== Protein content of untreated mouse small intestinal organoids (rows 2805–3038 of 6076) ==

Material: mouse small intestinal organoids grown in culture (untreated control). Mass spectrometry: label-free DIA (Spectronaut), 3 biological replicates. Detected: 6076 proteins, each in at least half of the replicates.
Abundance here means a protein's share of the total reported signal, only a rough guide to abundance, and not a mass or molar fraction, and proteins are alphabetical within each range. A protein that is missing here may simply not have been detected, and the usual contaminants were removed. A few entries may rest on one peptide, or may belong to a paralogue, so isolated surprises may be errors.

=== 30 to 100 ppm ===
Abcf3
Abhd12
Acp5
Adam10
Adar
Adpgk
Agr3
Ahctf1
Ak4
Alas1
Aldh1l2
Amacr
Anks4b
Arfgef1
Armc8
Atg4b
Atp1a4
Atpaf1
Bacc1
Baiap2l1
Blvrb
Bola2
C3
Camk2d
Camta2
Cast
Ccdc6
Cd9
Cdc23
Cdc40
Cdc42bpb
Cdcp1
Cdk7
Cebpz
Ces1
Chmp2b
Ciapin1
Cideb
Clca1
Cldn15
Clu
Cmc1
Cnot10
Coil
Commd2
Coq9
Cox17
Cr1l
Csnk1d
Ctr9
Cttn
Cul3
Dctn3
Defa26
Dennd4c
Dnm3
Dnttip2
Dynlt1
Eci2
Eefsec
Ehd4
Eloc
Emd
Epb41
Exoc3
Exosc1
Exosc3
Fam3d
Fbln1
Fdx1
Fmc1
Fnta
Frk
Fundc1
Galnt1
Gdi1
Golga7
Golm1
Golph3
Golt1b
Gpam
Gpx4
Grpel2
Grtp1
Gstm7
Gtf2a1
Gtpbp1
H6pd
Haus7
Herc4
Hip1r
Hmbs
Hmox2
Hopx
Hpf1
Hs2st1
Hsd17b2
Ifi35
Inpp5b
Isg20l2
Isoc2a
Kdelr2
Kdm1a
Kgd4
Kif22
Kif23
Kpna4
Ktn1
Las1l
Lonp2
Loxl3
Lrrc19
Lsm1
Med19
Mgat2
Mon2
Mospd2
Mre11
Mrpl42
Mrps18c
Mrps21
Mrps31
Msto1
Mta3
Mtch1
Mtor
Mtpap
Myadm
Naaa
Ncdn
Ndc1
Ndrg2
Necap1
Necap2
Nfkb1
Noa1
Nol9
Nop14
Nr3c1
Nudcd1
Nup188
Nvl
Oard1
P4ha1
Pard6b
Pbld2
Pfdn1
Pgpep1
Pgs1
Phactr4
Pitpna
Pkhd1l1
Pnn
Polr2d
Polr2g
Polr2i
Ppm1b
Prim1
Prkaa1
Prkra
Prpf38a
Prss8
Psmd9
Psmg4
Ptpmt1
Pum1
Pyurf
Qtrt1
Rab35
Rab6a
Rabl6
Rad21
Rae1
Rbm5
Rbx1
Ripk1
Rmdn1
Rmdn3
Romo1
Rp2
Rpp38
Rps6kb1
Rras2
Rsl24d1
Rspo1
Rwdd1
Sart3
Scarb1
Scg2
Sdr39u1
Sdsl
Septin11
Sf3b5
Sfr1
Sh3glb1
Sin3a
Slc25a35
Slc3a1
Slc7a5
Smap1
Sms
Snap23
Spg7
Spin1
Sppl2a
Spryd7
Src
St3gal6
Stard10
Stard5
Stk39
Stxbp3
Swi5
Syne1
Tac1
Tbl2
Tefm
Thap4
Thg1l
Thnsl2
Tmem165
Trappc5
Trip12
Trip13
Trmt5
Trpm4
Ube2v1
Ube3c
Ubr7
Wbp2
Xdh
Xylb
Ylpm1
Zc3h18